# Acylphosphatase (yccX) in Escherichia coli

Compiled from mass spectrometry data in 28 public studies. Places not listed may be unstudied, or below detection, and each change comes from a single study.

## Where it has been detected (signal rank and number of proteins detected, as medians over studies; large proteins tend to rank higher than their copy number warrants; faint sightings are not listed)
- cultured cells (Escherichia coli with Escherichia virus T7) — rank 750 of 2700 (1 study)
- cultured cells (Escherichia coli with Escherichia phage hildybeyeler) — rank 800 of 2400 (1 study)
- cultured cells — rank 980 of 2000 (21 studies, middle half 790 to 1200)
- biofilm — rank 1000 of 1800 (1 study)

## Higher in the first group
- Escherichia coli K-12 cells; editing-deficient IleRS vs wild-type IleRS, both with clpB deletion and valine added: 1.6x (n=4)
- Escherichia coli K-12 cells; editing-deficient IleRS vs wild-type IleRS, both with clpB deletion and norvaline added: 1.9x (n=4)
- Escherichia coli K-12 cells; valine added vs no addition, editing-deficient IleRS with clpB deletion: 1.7x (n=4)
- Escherichia coli K-12 cells; norvaline added vs no addition, editing-deficient IleRS with clpB deletion: 1.7x (n=4); this study has 2 more such comparisons
- Escherichia coli ATCC 25922 grown to early stationary phase in Mueller-Hinton broth; nitroxoline-resistant mutant M1 vs wild type: 2x (n=4)
- soluble fraction of E. coli delta metC cells grown in minimal medium to stationary phase; Resc4 expression vs natural metC expression: 2x (n=3)

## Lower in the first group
- Escherichia coli K-12 MG1655 cells grown in MOPS glucose minimal medium; aerobic vs anaerobic growth, wild type: 2x (n=3)
- Escherichia coli K-12 cells growing in LB; 90 min outgrowth vs stationary phase (0 min): 5.4x (n=2)
- Escherichia coli K-12 MG1655 cells grown in Gutnick minimal medium and nitrogen-starved for 24 h; hfq deletion vs wild type: 1.7x (n=3)
- Escherichia coli K-12 MG1655 cultures; 5x rnpA49 amplification vs rnpA49 parent, both at 40 C: 1.4x (n=2)
- engineered formatotrophic Escherichia coli K4 strains carrying the mevalonate pathway plasmid; evolved K4Me2 vs K4e parental strain, during mevalonate production: quantified only in K4e parent (n=4)
- Escherichia coli cells grown in M9 minimal medium; glucose plus casamino acids vs glucose only, strain LY177: 1.6x (n=3)